# Chitinase-like protein Idgf3 (Idgf3) in Drosophila melanogaster

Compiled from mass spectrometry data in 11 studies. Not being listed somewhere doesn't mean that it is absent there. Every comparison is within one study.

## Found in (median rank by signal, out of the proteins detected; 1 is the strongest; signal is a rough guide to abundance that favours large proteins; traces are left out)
* testis [#640 of 5700 (1 study)]
* prepupa [#1100 of 6900 (1 study)]
* head [#1100 of 5300 (3 studies, 910 to 1700)]
* whole body [#1400 of 4900 (2 studies, 1400 to 1500)]
* flight muscle [#990 of 2200 (1 study)]
* female reproductive tract [#900 of 1700 (1 study)]
* larva [#1700 of 5100 (2 studies, 640 to 2700)]

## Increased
* POLγ exonuclease-deficient mtDNA mutator vs tamas wild-type control, in fat body of third instar Drosophila melanogaster larvae: 1.7-fold (n=4)
* P. entomophila infection (16 h) vs uninfected, in dissected guts of adult female Drosophila melanogaster: 2.9-fold (n=5)
* salm knockdown vs wild type, in indirect flight muscles of adult Drosophila melanogaster: 2.7-fold (n=2)

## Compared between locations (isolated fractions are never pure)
* jump muscle vs flight muscle, in Drosophila melanogaster: 1.4-fold higher (n=2)